# Drosophila melanogaster Conserved oligomeric Golgi complex subunit 4 (Cog4) [Q95TN4]

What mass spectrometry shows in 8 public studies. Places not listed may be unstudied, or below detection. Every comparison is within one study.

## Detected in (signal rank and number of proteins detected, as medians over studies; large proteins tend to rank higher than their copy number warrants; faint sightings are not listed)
midgut [no. 1400 of 2400 (1 study)]
S2R+ cells [no. 2300 of 4200 (1 study)]
head [no. 2700 of 5800 (2 studies, 1200 to 4300)]
prepupa [no. 3700 of 6900 (1 study)]
testis [no. 3600 of 5700 (1 study)]

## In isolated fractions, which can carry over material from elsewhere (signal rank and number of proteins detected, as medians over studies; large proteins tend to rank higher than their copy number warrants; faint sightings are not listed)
S2 cells, lipid droplets [no. 790 of 4100 (1 study)]

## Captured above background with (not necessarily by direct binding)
anti-GFP pull-downs from salivary glands of third instar Drosophila melanogaster larvae; MIM-Emerald pull-down vs yw control pull-down: 4.6× (n=4)